## Rattus norvegicus Ndufa6 (NADH dehydrogenase [ubiquinone] 1 alpha subcomplex subunit 6) [D4A3V2]

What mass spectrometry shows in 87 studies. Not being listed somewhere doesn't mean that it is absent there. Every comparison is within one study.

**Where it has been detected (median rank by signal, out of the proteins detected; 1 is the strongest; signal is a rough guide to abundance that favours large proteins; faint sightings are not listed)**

- left ventricle  #130 of 5400 (1 study)
- kidney tubules  #140 of 5900 (1 study)
- right ventricle  #180 of 5300 (1 study)
- right atrium  #240 of 5700 (1 study)
- glomerulus  #250 of 6200 (1 study)
- atrial cardiomyocytes  #250 of 4400 (1 study)
- left atrium  #300 of 5600 (1 study)
- heart  #250 of 3200 (10 studies, middle half 190 to 300)
- heart left ventricle  #300 of 3300 (5 studies, 230 to 400)
- cerebral cortex  #330 of 3900 (1 study)
- cerebellum molecular layer  #420 of 5100 (1 study)
- cerebellar white matter  #420 of 4900 (1 study)
- kidney  #540 of 6200 (4 studies, 300 to 790)
- medial amygdala  #630 of 4500 (1 study)
- tibialis anterior muscle  #240 of 640 (1 study)
- hippocampus  #730 of 4400 (9 studies, middle half 540 to 1000)
- primary hepatocytes  #530 of 2200 (1 study)
- brain  #670 of 3300 (5 studies, 300 to 970)
- spermatocytes  #780 of 4300 (1 study)
- neocortex  #680 of 3300 (1 study)
- nucleus accumbens  #930 of 5900 (2 studies, 280 to 1600)
- bone marrow mesenchymal stromal cells  #1000 of 7300 (1 study)
- skeletal muscle  #780 of 3400 (1 study)
- medial prefrontal cortex  #920 of 4500 (1 study)
- cardiomyocytes  #870 of 4000 (3 studies, 420 to 2900)
- spermatids  #920 of 4200 (1 study)
- liver  #850 of 3600 (8 studies, middle half 640 to 1200)
- INS-1E cells  #1100 of 6300 (2 studies, 680 to 1600)
- spinal dorsal horn  #690 of 1700 (1 study)
- plantaris muscle  #570 of 1100 (1 study)
- Sertoli cells  #1100 of 4400 (1 study)
- spinal cord  #1500 of 6700 (2 studies, 710 to 2200)
- frontal cortex  #1400 of 5800 (2 studies, 700 to 2000)
- cultured neuronal cells  #1600 of 6300 (1 study)
- cardiomyocyte-neuron co-culture  #1200 of 2500 (1 study)
- colon  #1100 of 1800 (1 study)
- PC12 cells  #1500 of 3600 (1 study)
- prostate  #1600 of 3900 (1 study)
- testis  #1700 of 4400 (2 studies, 1000 to 2500)
- trigeminal ganglion  #1900 of 4800 (1 study)
- lung  #2300 of 7600 (2 studies, 1600 to 3000)
- INS-1 cells  #1900 of 5000 (1 study)
- neurointermediate lobe of pituitary  #2400 of 7400 (2 studies, 2200 to 2500)
- R28 cells  #1900 of 4200 (1 study)
- visual cortex  #1300 of 1900 (1 study)
- cochlea  #1400 of 2000 (1 study)
- NR8383 cells  #2400 of 6000 (1 study)
- submandibular gland  #2100 of 4700 (1 study)
- cardiac fibroblasts  #1700 of 2800 (1 study)
- thymus  #2000 of 3800 (1 study)
- cortical neurons  #1900 of 3300 (2 studies, 1300 to 2500)
- primitive heart tube  #3600 of 7100 (1 study)
- heart primordium  #4300 of 7200 (1 study)

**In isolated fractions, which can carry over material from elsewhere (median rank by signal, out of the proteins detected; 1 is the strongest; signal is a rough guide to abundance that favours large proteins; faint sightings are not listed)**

- INS-1E cells, nucleus  #280 of 9300 (1 study)
- right ventricle, mitochondria  #150 of 2500 (1 study)
- kidney, mitochondria  #130 of 810 (1 study)
- INS-1E cells, membranes  #580 of 9300 (1 study)
- heart, mitochondria  #180 of 790 (1 study)
- liver, microsomes  #480 of 5400 (1 study)
- striatum, membranes  #580 of 2400 (1 study)
- hippocampus, synaptosomes  #610 of 2100 (1 study)
- hippocampus, synaptoneurosomes  #850 of 3800 (1 study)
- L6 myoblasts, membranes  #1100 of 6200 (1 study)
- frontal cortex, synaptosomes  #1500 of 6700 (1 study)

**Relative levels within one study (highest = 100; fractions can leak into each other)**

- kidney 100, skeletal muscle 82, testis 16, lung 11
- kidney 100, brain 93, liver 45, testis 29
- fractions of INS-1E cells: nucleus 100, membranes 28, whole 21

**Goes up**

- 7-day myotubes vs undifferentiated myoblasts — membrane-enriched fraction of rat L6 myoblast cell line differentiated into myotubes — 1.4× (n=3)
- Torin1 vs untreated, Fam134a knockout — rat RCS chondrosarcoma cells — 1.6× (n=4)

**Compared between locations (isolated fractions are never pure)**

- brain vs liver — Rattus norvegicus — 2.2× higher (n=3)
- cardiac fibroblasts vs cardiomyocytes — Rattus norvegicus — 3.2× lower (n=3)
- defect callus with scaffold vs contralateral bone, diabetic rats, 21 days — femoral bone tissue of rats — 1.7× higher (n=4)
- nucleus vs total lysate — Rattus norvegicus INS-1E cells — 4.3× higher (n=3)
- kidney vs liver — Rattus norvegicus — 2× higher (n=3)
- tubules vs glomeruli, after ex vivo perifusion — Rattus norvegicus — 2.6× higher (n=3)
- left atrium vs left ventricle — heart tissue of rats — 3.7× lower (n=3)
- lung vs kidney — Rattus norvegicus — 8.6× lower (n=4)
- testis vs kidney — Rattus norvegicus — 5.8× lower (n=4)